# Alanine racemase 2 (alr2), Bacillus subtilis

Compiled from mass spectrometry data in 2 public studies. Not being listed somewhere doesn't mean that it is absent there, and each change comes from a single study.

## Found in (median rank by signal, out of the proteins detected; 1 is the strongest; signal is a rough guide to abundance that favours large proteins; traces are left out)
spores; rank 320 of 1300 (1 study)

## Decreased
20 h vs 8 h of biofilm growth — pellicle biofilm of Bacillus subtilis NCIB 3610 — 2.5-fold (n=3)
32 h vs 8 h of biofilm growth — pellicle biofilm of Bacillus subtilis NCIB 3610 — 1.8-fold (n=3)